Proteome response of human monocyte-derived dendritic cells to 4 hours of LPS

Human monocyte-derived dendritic cells were stimulated with bacterial lipopolysaccharide (LPS) for 4 hours and compared with unstimulated cells from the same blood donors. Through Toll-like receptor 4, LPS drives NF-κB and interferon responses that turn the cells into mature, migratory antigen-presenting cells.

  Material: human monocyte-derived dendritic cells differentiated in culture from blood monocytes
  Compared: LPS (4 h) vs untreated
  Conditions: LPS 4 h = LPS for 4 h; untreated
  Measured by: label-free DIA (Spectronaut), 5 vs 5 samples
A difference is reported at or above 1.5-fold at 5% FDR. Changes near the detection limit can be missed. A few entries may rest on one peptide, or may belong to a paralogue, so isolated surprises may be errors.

Of 5576 proteins compared, 34 were higher and 11 lower in “LPS 4 h” than in “untreated”.

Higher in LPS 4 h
gene	description	fold	replicates agreeing
IL1B	Interleukin-1 beta	220×	5/5
G0S2	G0/G1 switch protein 2	28×	3/3
IFIT1	Antiviral innate immune response effector IFIT1	11×	5/5
CCL3	C-C motif chemokine 3	8.1×	5/5
TNFAIP6	Tumor necrosis factor-inducible gene 6 protein	7.3×	2/2
IFIT3	Interferon-induced protein with tetratricopeptide repeats 3	6.1×	5/5
ZFP36	mRNA decay activator protein ZFP36	5.8×	3/3
TNFAIP3	Tumor necrosis factor alpha-induced protein 3	3.9×	5/5
CD83	CD83 antigen	3.2×	5/5
CSF1	Macrophage colony-stimulating factor 1	2.9×	5/5
ETV3	ETS translocation variant 3	2.8×	5/5
CFLAR	CASP8 and FADD-like apoptosis regulator	2.5×	5/5
TNFAIP2	Tumor necrosis factor alpha-induced protein 2	2.5×	5/5
PLAU	Urokinase-type plasminogen activator	2.3×	5/5
CD40	Tumor necrosis factor receptor superfamily member 5	2.3×	5/5
NFKBIA	NF-kappa-B inhibitor alpha	2.3×	5/5
ICAM1	Intercellular adhesion molecule 1	2.2×	5/5
JUNB	Transcription factor JunB	2.2×	5/5
JUN	Transcription factor Jun	2×	5/5
IRF1	Interferon regulatory factor 1	2×	5/5
RASSF5	Ras association domain-containing protein 5	1.9×	5/5
EHD1	EH domain-containing protein 1	1.9×	5/5
SEPTIN1	Septin-1	1.6×	5/5
RPL37A	Large ribosomal subunit protein eL43	1.5×	5/5

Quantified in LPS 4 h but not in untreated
gene	description	replicates detected
CCL3L1	C-C motif chemokine 3-like 1	5/5
PMAIP1	Phorbol-12-myristate-13-acetate-induced protein 1	4/5
IL12B	Interleukin-12 subunit beta	5/5
TNIP3	TNFAIP3-interacting protein 3	5/5
PLAT	Tissue-type plasminogen activator	5/5
TNFSF9	Tumor necrosis factor ligand superfamily member 9	5/5
ACOD1	Cis-aconitate decarboxylase	4/5
HERC6	Probable E3 ubiquitin-protein ligase HERC6	5/5
CXCL8	Interleukin-8	4/5
DUSP1	Dual specificity protein phosphatase 1	4/5

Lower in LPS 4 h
symbol	protein name	fold	replicates agreeing
TXNIP	Thioredoxin-interacting protein	5.1×	5/5
CSF1R	Macrophage colony-stimulating factor 1 receptor	3.6×	5/5
IL27RA	Interleukin-27 receptor subunit alpha	3.1×	4/4
TREM2	Triggering receptor expressed on myeloid cells 2	2.7×	5/5
CCR1	C-C chemokine receptor type 1	2.2×	5/5
RRP1	Ribosomal RNA processing protein 1 homolog A	2.1×	5/5
HMOX1	Heme oxygenase 1	1.9×	5/5
FGL2	Fibroleukin	1.9×	5/5
PLXDC2	Plexin domain-containing protein 2	1.8×	5/5
RGCC	Regulator of cell cycle RGCC	1.8×	5/5
CYP1B1	Cytochrome P450 1B1	1.5×	5/5

IL12B, CXCL8, TNFSF9 and ACOD1 were detected only after stimulation. Among proteins measured in both conditions IL1B rises most strongly, alongside maturation markers such as CD83, CD40 and ICAM1. NF-κB feedback inhibitors, including NFKBIA, TNFAIP3 and TNIP3, are also induced. The macrophage-lineage receptor CSF1R and TREM2 decrease.